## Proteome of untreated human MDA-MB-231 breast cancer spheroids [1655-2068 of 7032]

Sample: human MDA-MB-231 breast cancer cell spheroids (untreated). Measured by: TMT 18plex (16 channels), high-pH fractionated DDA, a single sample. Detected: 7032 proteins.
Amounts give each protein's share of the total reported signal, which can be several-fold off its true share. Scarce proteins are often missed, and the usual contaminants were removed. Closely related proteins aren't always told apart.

| gene | name | amount (ppm) |
| --- | --- | --- |
| FAM91A1 | Protein FAM91A1 | 120 |
| TAOK1 | Serine/threonine-protein kinase TAO1 | 120 |
| CISD1 | CDGSH iron-sulfur domain-containing protein 1 | 120 |
| ZMAT2 | Zinc finger matrin-type protein 2 | 120 |
| NFKB2 | Nuclear factor NF-kappa-B p100 subunit | 120 |
| RBM8A | RNA-binding protein 8A | 120 |
| CAP2 | Adenylyl cyclase-associated protein 2 | 120 |
| VPS45 | Vacuolar protein sorting-associated protein 45 | 120 |
| IFIT2 | Interferon-induced protein with tetratricopeptide repeats 2 | 120 |
| LSM14A | Protein LSM14 homolog A | 120 |
| BPNT1 | 3'(2'),5'-bisphosphate nucleotidase 1 | 120 |
| RFC2 | Replication factor C subunit 2 | 120 |
| NIPBL | Nipped-B-like protein | 120 |
| EXOC2 | Exocyst complex component 2 | 120 |
| GPS1 | COP9 signalosome complex subunit 1 | 120 |
| UBE2Z | Ubiquitin-conjugating enzyme E2 Z | 120 |
| LSM4 | U6 snRNA-associated Sm-like protein LSm4 | 120 |
| VPS25 | Vacuolar protein-sorting-associated protein 25 | 120 |
| CCDC47 | PAT complex subunit CCDC47 | 120 |
| MBOAT7 | Membrane-bound acylglycerophosphatidylinositol O-acyltransferase MBOAT7 | 120 |
| WDR3 | WD repeat-containing protein 3 | 120 |
| RRP15 | RRP15-like protein | 120 |
| STAM | Signal transducing adapter molecule 1 | 120 |
| DHCR7 | 7-dehydrocholesterol reductase | 120 |
| RPS12 | Small ribosomal subunit protein eS12 | 120 |
| PMVK | Phosphomevalonate kinase | 120 |
| GCLM | Glutamate--cysteine ligase regulatory subunit | 120 |
| GLO1 | Lactoylglutathione lyase | 120 |
| IFIT3 | Interferon-induced protein with tetratricopeptide repeats 3 | 120 |
| RBM22 | Pre-mRNA-splicing factor RBM22 | 120 |
| NUP88 | Nuclear pore complex protein Nup88 | 120 |
| PAFAH1B3 | Platelet-activating factor acetylhydrolase IB subunit alpha1 | 120 |
| EIF5 | Eukaryotic translation initiation factor 5 | 120 |
| PAPSS2 | Bifunctional 3'-phosphoadenosine 5'-phosphosulfate synthase 2 | 120 |
| RAD21 | Double-strand-break repair protein rad21 homolog | 120 |
| DDAH1 | N(G),N(G)-dimethylarginine dimethylaminohydrolase 1 | 120 |
| NDUFAF2 | NADH dehydrogenase [ubiquinone] 1 alpha subcomplex assembly factor 2 | 120 |
| RRAS | Ras-related protein R-Ras | 120 |
| AGR2 | Anterior gradient protein 2 homolog | 120 |
| TRIM26 | Tripartite motif-containing protein 26 | 120 |
| BCAR3 | Breast cancer anti-estrogen resistance protein 3 | 120 |
| GGH | Gamma-glutamyl hydrolase | 120 |
| EXOC5 | Exocyst complex component 5 | 120 |
| TUBB3 | Tubulin beta-3 chain | 120 |
| ARRB1 | Beta-arrestin-1 | 120 |
| IPO11 | Importin-11 | 120 |
| DYNC1LI2 | Cytoplasmic dynein 1 light intermediate chain 2 | 120 |
| RAI14 | Ankycorbin | 120 |
| PLRG1 | Pleiotropic regulator 1 | 120 |
| ACY1 | Aminoacylase-1 | 120 |
| OXA1L | Mitochondrial inner membrane protein OXA1L | 120 |
| SET | Protein SET | 120 |
| ASAH1 | Acid ceramidase | 120 |
| SEC62 | Translocation protein SEC62 | 120 |
| PPIG | Peptidyl-prolyl cis-trans isomerase G | 110 |
| RSF1 | Remodeling and spacing factor 1 | 110 |
| PSMB3 | Proteasome subunit beta type-3 | 110 |
| CLPB | Mitochondrial disaggregase | 110 |
| RFC5 | Replication factor C subunit 5 | 110 |
| EIF6 | Eukaryotic translation initiation factor 6 | 110 |
| NDUFS3 | NADH dehydrogenase [ubiquinone] iron-sulfur protein 3, mitochondrial | 110 |
| FAH | Fumarylacetoacetase | 110 |
| TCEA1 | Transcription elongation factor A protein 1 | 110 |
| NUFIP2 | FMR1-interacting protein NUFIP2 | 110 |
| SLC25A1 | Tricarboxylate transport protein, mitochondrial | 110 |
| PGRMC1 | Membrane-associated progesterone receptor component 1 | 110 |
| YWHAG | 14-3-3 protein gamma | 110 |
| AIMP2 | Aminoacyl tRNA synthase complex-interacting multifunctional protein 2 | 110 |
| BOLA2 | BolA-like protein 2 | 110 |
| GUSB | Beta-glucuronidase | 110 |
| CFDP1 | Craniofacial development protein 1 | 110 |
| NXF1 | Nuclear RNA export factor 1 | 110 |
| FAM3C | Protein FAM3C | 110 |
| DDX50 | ATP-dependent RNA helicase DDX50 | 110 |
| PRKAG1 | 5'-AMP-activated protein kinase subunit gamma-1 | 110 |
| PDCD10 | Programmed cell death protein 10 | 110 |
| PEA15 | Astrocytic phosphoprotein PEA-15 | 110 |
| CAPZA2 | F-actin-capping protein subunit alpha-2 | 110 |
| PBXIP1 | Pre-B-cell leukemia transcription factor-interacting protein 1 | 110 |
| RPL23 | Large ribosomal subunit protein uL14 | 110 |
| CPSF3 | Cleavage and polyadenylation specificity factor subunit 3 | 110 |
| ME1 | NADP-dependent malic enzyme | 110 |
| NBN | Nibrin | 110 |
| U2AF1 | Splicing factor U2AF 35 kDa subunit | 110 |
| OGT | UDP-N-acetylglucosamine--peptide N-acetylglucosaminyltransferase 110 kDa subunit | 110 |
| FKBP8 | Peptidyl-prolyl cis-trans isomerase FKBP8 | 110 |
| BST2 | Bone marrow stromal antigen 2 | 110 |
| SRP9 | Signal recognition particle 9 kDa protein | 110 |
| MYCBP | c-Myc-binding protein | 110 |
| CSNK2A2 | Casein kinase II subunit alpha' | 110 |
| SNTB2 | Beta-2-syntrophin | 110 |
| RTRAF | RNA transcription, translation and transport factor protein | 110 |
| STX5 | Syntaxin-5 | 110 |
| IKBKG | NF-kappa-B essential modulator | 110 |
| PEPD | Xaa-Pro dipeptidase | 110 |
| USP10 | Ubiquitin carboxyl-terminal hydrolase 10 | 110 |
| MTR | Methionine synthase | 110 |
| SNX5 | Sorting nexin-5 | 110 |
| ARFIP1 | Arfaptin-1 | 110 |
| UBA2 | SUMO-activating enzyme subunit 2 | 110 |
| TMEM33 | Transmembrane protein 33 | 110 |
| HTT | Huntingtin | 110 |
| IDH3G | Isocitrate dehydrogenase [NAD] subunit gamma, mitochondrial | 110 |
| DYNLL2 | Dynein light chain 2, cytoplasmic | 110 |
| YME1L1 | ATP-dependent zinc metalloprotease YME1L1 | 110 |
| H2BC13 | Histone H2B type 1-L | 110 |
| JPT2 | Jupiter microtubule associated homolog 2 | 110 |
| NPC1 | NPC intracellular cholesterol transporter 1 | 110 |
| DNAJC9 | DnaJ homolog subfamily C member 9 | 110 |
| PCBD1 | Pterin-4-alpha-carbinolamine dehydratase | 110 |
| SNRPA1 | U2 small nuclear ribonucleoprotein A' | 110 |
| UBE2I | SUMO-conjugating enzyme UBC9 | 110 |
| GNL3 | Guanine nucleotide-binding protein-like 3 | 110 |
| FAF2 | FAS-associated factor 2 | 110 |
| APP | Amyloid-beta precursor protein | 110 |
| GTF3C4 | General transcription factor 3C polypeptide 4 | 110 |
| ATXN10 | Ataxin-10 | 110 |
| UBE4A | Ubiquitin conjugation factor E4 A | 110 |
| RAP1GDS1 | Rap1 GTPase-GDP dissociation stimulator 1 | 110 |
| CEP55 | Centrosomal protein of 55 kDa | 110 |
| MXRA7 | Matrix-remodeling-associated protein 7 | 110 |
| NBAS | NBAS subunit of NRZ tethering complex | 110 |
| PXDN | Peroxidasin homolog | 110 |
| CCDC9 | Coiled-coil domain-containing protein 9 | 110 |
| CD47 | Leukocyte surface antigen CD47 | 110 |
| SEH1L | Nucleoporin SEH1 | 110 |
| CSTB | Cystatin-B | 110 |
| PRKCD | Protein kinase C delta type | 110 |
| SLC30A9 | Proton-coupled zinc antiporter SLC30A9, mitochondrial | 110 |
| HDAC2 | Histone deacetylase 2 | 110 |
| HNRNPF | Heterogeneous nuclear ribonucleoprotein F | 110 |
| PSMB1 | Proteasome subunit beta type-1 | 110 |
| METTL13 | eEF1A lysine and N-terminal methyltransferase | 110 |
| NAXE | NAD(P)H-hydrate epimerase | 110 |
| NDUFS7 | NADH dehydrogenase [ubiquinone] iron-sulfur protein 7, mitochondrial | 110 |
| ARFGAP2 | ADP-ribosylation factor GTPase-activating protein 2 | 110 |
| ARHGAP17 | Rho GTPase-activating protein 17 | 110 |
| SPTLC1 | Serine palmitoyltransferase 1 | 110 |
| PDCD4 | Programmed cell death protein 4 | 110 |
| TTLL12 | Tubulin--tyrosine ligase-like protein 12 | 110 |
| ZNF638 | Zinc finger protein 638 | 110 |
| ESD | S-formylglutathione hydrolase | 110 |
| TRNT1 | CCA tRNA nucleotidyltransferase 1, mitochondrial | 110 |
| HNRNPA0 | Heterogeneous nuclear ribonucleoprotein A0 | 110 |
| NAA50 | N-alpha-acetyltransferase 50 | 110 |
| ABR | Active breakpoint cluster region-related protein | 110 |
| ALDH4A1 | Delta-1-pyrroline-5-carboxylate dehydrogenase, mitochondrial | 110 |
| NSDHL | Sterol-4-alpha-carboxylate 3-dehydrogenase, decarboxylating | 100 |
| MAN1B1 | Endoplasmic reticulum mannosyl-oligosaccharide 1,2-alpha-mannosidase | 100 |
| ELAC2 | Zinc phosphodiesterase ELAC protein 2 | 100 |
| ACSF2 | Medium-chain acyl-CoA ligase ACSF2, mitochondrial | 100 |
| UPF2 | Regulator of nonsense transcripts 2 | 100 |
| CHMP5 | Charged multivesicular body protein 5 | 100 |
| GSK3A | Glycogen synthase kinase-3 alpha | 100 |
| MRPL1 | Large ribosomal subunit protein uL1m | 100 |
| ERGIC3 | Endoplasmic reticulum-Golgi intermediate compartment protein 3 | 100 |
| DDX41 | Probable ATP-dependent RNA helicase DDX41 | 100 |
| FUNDC2 | FUN14 domain-containing protein 2 | 100 |
| MYG1 | MYG1 exonuclease | 100 |
| MAPRE2 | Microtubule-associated protein RP/EB family member 2 | 100 |
| DAP | Death-associated protein 1 | 100 |
| SDF2 | Stromal cell-derived factor 2 | 100 |
| VCPIP1 | Deubiquitinating protein VCPIP1 | 100 |
| UBE2D1 | Ubiquitin-conjugating enzyme E2 D1 | 100 |
| MOB3B | MOB kinase activator 3B | 100 |
| ITGB5 | Integrin beta-5 | 100 |
| RPS14 | Small ribosomal subunit protein uS11 | 100 |
| KDM1A | Lysine-specific histone demethylase 1A | 100 |
| VASP | Vasodilator-stimulated phosphoprotein | 100 |
| MELTF | Melanotransferrin | 100 |
| NDUFA8 | NADH dehydrogenase [ubiquinone] 1 alpha subcomplex subunit 8 | 100 |
| PDLIM7 | PDZ and LIM domain protein 7 | 100 |
| HLA-C | HLA class I histocompatibility antigen, C alpha chain | 100 |
| NECTIN2 | Nectin-2 | 100 |
| AUP1 | Lipid droplet-regulating VLDL assembly factor AUP1 | 100 |
| PDXK | Pyridoxal kinase | 100 |
| GLRX3 | Glutaredoxin-3 | 100 |
| RAD23A | UV excision repair protein RAD23 homolog A | 100 |
| MDN1 | Midasin | 100 |
| GNL1 | Guanine nucleotide-binding protein-like 1 | 100 |
| HMBS | Porphobilinogen deaminase | 100 |
| TBCE | Tubulin-specific chaperone E | 100 |
| SEL1L | Protein sel-1 homolog 1 | 100 |
| THUMPD1 | THUMP domain-containing protein 1 | 100 |
| NEK7 | Serine/threonine-protein kinase Nek7 | 100 |
| HSD17B10 | 3-hydroxyacyl-CoA dehydrogenase type-2 | 100 |
| ZPR1 | Zinc finger protein ZPR1 | 100 |
| DPM1 | Dolichol-phosphate mannosyltransferase subunit 1 | 100 |
| CRKL | Crk-like protein | 100 |
| NPTN | Neuroplastin | 100 |
| SEC23IP | SEC23-interacting protein | 100 |
| UBE2O | (E3-independent) E2 ubiquitin-conjugating enzyme | 100 |
| MICU1 | Calcium uptake protein 1, mitochondrial | 100 |
| ETFDH | Electron transfer flavoprotein-ubiquinone oxidoreductase, mitochondrial | 100 |
| MTX1 | Metaxin-1 | 100 |
| COL6A1 | Collagen alpha-1(VI) chain | 100 |
| ARMC6 | Armadillo repeat-containing protein 6 | 100 |
| CLASP2 | CLIP-associating protein 2 | 100 |
| ALDH1B1 | Aldehyde dehydrogenase X, mitochondrial | 100 |
| GHITM | Growth hormone-inducible transmembrane protein | 100 |
| MTPAP | Poly(A) RNA polymerase, mitochondrial | 100 |
| RRP1B | Ribosomal RNA processing protein 1 homolog B | 100 |
| CETN2 | Centrin-2 | 100 |
| JAK1 | Tyrosine-protein kinase JAK1 | 100 |
| LLGL2 | LLGL scribble cell polarity complex component 2 | 100 |
| CDK5RAP3 | CDK5 regulatory subunit-associated protein 3 | 100 |
| WDR82 | WD repeat-containing protein 82 | 100 |
| SPR | Sepiapterin reductase | 100 |
| PXK | PX domain-containing protein kinase-like protein | 100 |
| APPL1 | DCC-interacting protein 13-alpha | 100 |
| TAP2 | Antigen peptide transporter 2 | 100 |
| MGST3 | Glutathione S-transferase 3, mitochondrial | 100 |
| SARS2 | Serine--tRNA ligase, mitochondrial | 100 |
| RRP1 | Ribosomal RNA processing protein 1 homolog A | 100 |
| QSOX2 | Sulfhydryl oxidase 2 | 100 |
| PBRM1 | Protein polybromo-1 | 100 |
| COPS3 | COP9 signalosome complex subunit 3 | 100 |
| DOCK5 | Dedicator of cytokinesis protein 5 | 100 |
| BPNT2 | Golgi-resident adenosine 3',5'-bisphosphate 3'-phosphatase | 100 |
| PHF5A | PHD finger-like domain-containing protein 5A | 100 |
| PUM1 | Pumilio homolog 1 | 100 |
| PNPLA6 | Patatin-like phospholipase domain-containing protein 6 | 100 |
| TUBG1 | Tubulin gamma-1 chain | 100 |
| CSK | Tyrosine-protein kinase CSK | 100 |
| UFC1 | Ubiquitin-fold modifier-conjugating enzyme 1 | 100 |
| ADD3 | Gamma-adducin | 100 |
| SLC2A1 | Solute carrier family 2, facilitated glucose transporter member 1 | 100 |
| MRPL45 | Large ribosomal subunit protein mL45 | 100 |
| NELFB | Negative elongation factor B | 100 |
| IFI35 | Interferon-induced 35 kDa protein | 100 |
| STAT6 | Signal transducer and activator of transcription 6 | 100 |
| GNPDA1 | Glucosamine-6-phosphate deaminase 1 | 100 |
| NLN | Neurolysin, mitochondrial | 100 |
| TRIP12 | E3 ubiquitin-protein ligase TRIP12 | 100 |
| SMARCD2 | SWI/SNF-related matrix-associated actin-dependent regulator of chromatin subfamily D member 2 | 100 |
| TIMM50 | Mitochondrial import inner membrane translocase subunit TIM50 | 100 |
| ATP2B4 | Plasma membrane calcium-transporting ATPase 4 | 100 |
| FARSA | Phenylalanine--tRNA ligase alpha subunit | 99 |
| SLC4A1AP | Kanadaptin | 99 |
| ATP6V0A1 | V-type proton ATPase 116 kDa subunit a 1 | 99 |
| PTP4A2 | Protein tyrosine phosphatase type IVA 2 | 99 |
| SLIRP | SRA stem-loop-interacting RNA-binding protein, mitochondrial | 99 |
| UBE2V2 | Ubiquitin-conjugating enzyme E2 variant 2 | 99 |
| KPNA2 | Importin subunit alpha-1 | 99 |
| SNX4 | Sorting nexin-4 | 99 |
| MAP1S | Microtubule-associated protein 1S | 99 |
| PDPR | Pyruvate dehydrogenase phosphatase regulatory subunit, mitochondrial | 99 |
| GPRC5A | Retinoic acid-induced protein 3 | 99 |
| ARF6 | ADP-ribosylation factor 6 | 98 |
| RPS26 | Small ribosomal subunit protein eS26 | 98 |
| ENSA | Alpha-endosulfine | 98 |
| AKT1 | RAC-alpha serine/threonine-protein kinase | 98 |
| ERP44 | Endoplasmic reticulum resident protein 44 | 98 |
| CIP2A | Protein CIP2A | 98 |
| PSMD4 | 26S proteasome non-ATPase regulatory subunit 4 | 98 |
| ASL | Argininosuccinate lyase | 98 |
| YTHDC1 | YTH domain-containing protein 1 | 98 |
| SNX1 | Sorting nexin-1 | 98 |
| TGOLN2 | Trans-Golgi network integral membrane protein 2 | 98 |
| STRN | Striatin | 98 |
| GPKOW | G-patch domain and KOW motifs-containing protein | 98 |
| EIF2AK2 | Interferon-induced, double-stranded RNA-activated protein kinase | 98 |
| TUBB6 | Tubulin beta-6 chain | 98 |
| ZMYND8 | MYND-type zinc finger-containing chromatin reader ZMYND8 | 98 |
| TYMP | Thymidine phosphorylase | 98 |
| DERA | Deoxyribose-phosphate aldolase | 97 |
| TXNDC9 | Thioredoxin domain-containing protein 9 | 97 |
| SHTN1 | Shootin-1 | 97 |
| ARL3 | ADP-ribosylation factor-like protein 3 | 97 |
| PRRC2A | Protein PRRC2A | 97 |
| GET4 | Golgi to ER traffic protein 4 homolog | 97 |
| ATRX | Transcriptional regulator ATRX | 97 |
| B3GAT3 | Galactosylgalactosylxylosylprotein 3-beta-glucuronosyltransferase 3 | 97 |
| FBP1 | Fructose-1,6-bisphosphatase 1 | 97 |
| C11orf54 | Ester hydrolase C11orf54 | 97 |
| MAVS | Mitochondrial antiviral-signaling protein | 97 |
| NUP62 | Nuclear pore glycoprotein p62 | 97 |
| C19orf53 | Leydig cell tumor 10 kDa protein homolog | 97 |
| MMS19 | MMS19 nucleotide excision repair protein homolog | 97 |
| RPS27 | Small ribosomal subunit protein eS27 | 97 |
| NIF3L1 | NIF3-like protein 1 | 97 |
| ENSEMBL:ENSBTAP00000032840 | (Bos taurus) similar to apolipoprotein B, partial | 97 |
| ADNP | Activity-dependent neuroprotector homeobox protein | 96 |
| NQO2 | Ribosyldihydronicotinamide dehydrogenase [quinone] | 96 |
| OSBPL9 | Oxysterol-binding protein-related protein 9 | 96 |
| STXBP1 | Syntaxin-binding protein 1 | 96 |
| VTA1 | Vacuolar protein sorting-associated protein VTA1 homolog | 96 |
| PIGT | GPI-anchor transamidase component PIGT | 96 |
| PPP4R3A | Serine/threonine-protein phosphatase 4 regulatory subunit 3A | 96 |
| TMED5 | Transmembrane emp24 domain-containing protein 5 | 96 |
| SNX27 | Sorting nexin-27 | 96 |
| CELF1 | CUGBP Elav-like family member 1 | 96 |
| UBE4B | Ubiquitin conjugation factor E4 B | 96 |
| EIF2B2 | Translation initiation factor eIF2B subunit beta | 96 |
| NOC3L | Nucleolar complex protein 3 homolog | 95 |
| RAB22A | Ras-related protein Rab-22A | 95 |
| NEDD8 | Ubiquitin-like protein NEDD8 | 95 |
| FNBP1L | Formin-binding protein 1-like | 95 |
| PPT1 | Palmitoyl-protein thioesterase 1 | 95 |
| TIMP3 | Metalloproteinase inhibitor 3 | 95 |
| PIP4K2B | Phosphatidylinositol 5-phosphate 4-kinase type-2 beta | 95 |
| NEU1 | Sialidase-1 | 95 |
| TMEM87A | Transmembrane protein 87A | 95 |
| CHERP | Calcium homeostasis endoplasmic reticulum protein | 95 |
| LZIC | Protein LZIC | 95 |
| PDE12 | 2',5'-phosphodiesterase 12 | 95 |
| TBCC | Tubulin-specific chaperone C | 95 |
| FOXK1 | Forkhead box protein K1 | 95 |
| MAP2K3 | Dual specificity mitogen-activated protein kinase kinase 3 | 95 |
| ILVBL | 2-hydroxyacyl-CoA lyase 2 | 94 |
| LRRC40 | Leucine-rich repeat-containing protein 40 | 94 |
| DSTN | Destrin | 94 |
| AKR7A2 | Aflatoxin B1 aldehyde reductase member 2 | 94 |
| NOL11 | Nucleolar protein 11 | 94 |
| AAAS | Aladin | 94 |
| CARMIL1 | F-actin-uncapping protein LRRC16A | 94 |
| PLIN2 | Perilipin-2 | 94 |
| MMUT | Methylmalonyl-CoA mutase, mitochondrial | 94 |
| VAMP3 | Vesicle-associated membrane protein 3 | 94 |
| MTCH2 | Mitochondrial carrier homolog 2 | 94 |
| DNAJC5 | DnaJ homolog subfamily C member 5 | 94 |
| DNAJC11 | DnaJ homolog subfamily C member 11 | 94 |
| CHD2 | Chromodomain-helicase-DNA-binding protein 2 | 94 |
| NMD3 | 60S ribosomal export protein NMD3 | 94 |
| CENPF | Centromere protein F | 94 |
| GSDME | Gasdermin-E | 94 |
| CCDC25 | Coiled-coil domain-containing protein 25 | 94 |
| TRIM16 | Tripartite motif-containing protein 16 | 94 |
| DIP2B | Disco-interacting protein 2 homolog B | 93 |
| DCK | Deoxycytidine kinase | 93 |
| NDRG3 | Protein NDRG3 | 93 |
| PACS1 | Phosphofurin acidic cluster sorting protein 1 | 93 |
| ANTXR2 | Anthrax toxin receptor 2 | 93 |
| PRNP | Major prion protein | 93 |
| OSGEP | tRNA N6-adenosine threonylcarbamoyltransferase | 93 |
| DCXR | L-xylulose reductase | 93 |
| GATD3B | Putative glutamine amidotransferase-like class 1 domain-containing protein 3B, mitochondrial | 93 |
| HMGB3 | High mobility group protein B3 | 93 |
| JPT1 | Jupiter microtubule associated homolog 1 | 93 |
| PSMD10 | 26S proteasome non-ATPase regulatory subunit 10 | 93 |
| ECI1 | Enoyl-CoA delta isomerase 1, mitochondrial | 93 |
| IRF2BPL | Probable E3 ubiquitin-protein ligase IRF2BPL | 93 |
| PCNT | Pericentrin | 93 |
| SDAD1 | Protein SDA1 homolog | 93 |
| GOLIM4 | Golgi integral membrane protein 4 | 93 |
| CUX1 | Protein CASP | 93 |
| TLE3 | Transducin-like enhancer protein 3 | 93 |
| YARS2 | Tyrosine--tRNA ligase, mitochondrial | 93 |
| DBI | Acyl-CoA-binding protein | 93 |
| NPLOC4 | Nuclear protein localization protein 4 homolog | 92 |
| PIGK | GPI-anchor transamidase | 92 |
| INTS1 | Integrator complex subunit 1 | 92 |
| RTF2 | Replication termination factor 2 | 92 |
| SLC25A20 | Mitochondrial carnitine/acylcarnitine carrier protein | 92 |
| IDH3B | Isocitrate dehydrogenase [NAD] subunit beta, mitochondrial | 92 |
| TMEM214 | Transmembrane protein 214 | 92 |
| DTD1 | D-aminoacyl-tRNA deacylase 1 | 92 |
| AP2A2 | AP-2 complex subunit alpha-2 | 92 |
| KIFBP | KIF-binding protein | 92 |
| ANKHD1 | Ankyrin repeat and KH domain-containing protein 1 | 92 |
| CORO7 | Coronin-7 | 92 |
| PPP1R10 | Serine/threonine-protein phosphatase 1 regulatory subunit 10 | 92 |
| PEX14 | Peroxisomal membrane protein PEX14 | 91 |
| ARMH3 | Armadillo-like helical domain-containing protein 3 | 91 |
| RBM17 | Splicing factor 45 | 91 |
| RTN4 | Reticulon-4 | 91 |
| TSNAX | Translin-associated protein X | 91 |
| PABPN1 | Polyadenylate-binding protein 2 | 91 |
| CSTF2T | Cleavage stimulation factor subunit 2 tau variant | 91 |
| GNE | Bifunctional UDP-N-acetylglucosamine 2-epimerase/N-acetylmannosamine kinase | 91 |
| ALG2 | Alpha-1,3/1,6-mannosyltransferase ALG2 | 91 |
| STX7 | Syntaxin-7 | 91 |
| LSM2 | U6 snRNA-associated Sm-like protein LSm2 | 91 |
| PCK2 | Phosphoenolpyruvate carboxykinase [GTP], mitochondrial | 91 |
| EXOC8 | Exocyst complex component 8 | 91 |
| ADD1 | Alpha-adducin | 91 |
| AP3M1 | AP-3 complex subunit mu-1 | 91 |
| PRPF4 | U4/U6 small nuclear ribonucleoprotein Prp4 | 91 |
| ZFPL1 | Zinc finger protein-like 1 | 91 |
| SRRM1 | Serine/arginine repetitive matrix protein 1 | 91 |
| HACD2 | Very-long-chain (3R)-3-hydroxyacyl-CoA dehydratase 2 | 91 |
| BROX | BRO1 domain-containing protein BROX | 91 |
| SLC25A4 | ADP/ATP translocase 1 | 90 |
| NIT2 | Omega-amidase NIT2 | 90 |
| ESF1 | ESF1 homolog | 90 |
| GABARAPL2 | Gamma-aminobutyric acid receptor-associated protein-like 2 | 90 |
| RCN2 | Reticulocalbin-2 | 90 |
| CDH11 | Cadherin-11 | 90 |
| MDC1 | Mediator of DNA damage checkpoint protein 1 | 90 |
| UCHL5 | Ubiquitin carboxyl-terminal hydrolase isozyme L5 | 90 |
| RPS23 | Small ribosomal subunit protein uS12 | 90 |
| UBR5 | E3 ubiquitin-protein ligase UBR5 | 90 |
| CNN2 | Calponin-2 | 90 |
| ABHD10 | Palmitoyl-protein thioesterase ABHD10, mitochondrial | 90 |
| PNO1 | RNA-binding protein PNO1 | 90 |
| CUL4A | Cullin-4A | 90 |
| MRPS18A | Large ribosomal subunit protein mL66 | 90 |
| ATXN2 | Ataxin-2 | 89 |
| PEF1 | Peflin | 89 |
| MRPS7 | Small ribosomal subunit protein uS7m | 89 |
| SNRPB2 | U2 small nuclear ribonucleoprotein B'' | 89 |
| SPRYD4 | SPRY domain-containing protein 4 | 89 |
| HMGN1 | Non-histone chromosomal protein HMG-14 | 89 |
| EIF2B4 | Translation initiation factor eIF2B subunit delta | 89 |
| CHMP1A | Charged multivesicular body protein 1a | 89 |
| XPOT | Exportin-T | 89 |
| MRPL38 | Large ribosomal subunit protein mL38 | 89 |
| PGAM5 | Serine/threonine-protein phosphatase PGAM5, mitochondrial | 89 |
| DUT | Deoxyuridine 5'-triphosphate nucleotidohydrolase, mitochondrial | 89 |
| H1-10 | Histone H1.10 | 89 |
| AP2S1 | AP-2 complex subunit sigma | 89 |
| NACA | Nascent polypeptide-associated complex subunit alpha | 89 |
| GNL2 | Nucleolar GTP-binding protein 2 | 89 |
| CST4 | Cystatin-S | 89 |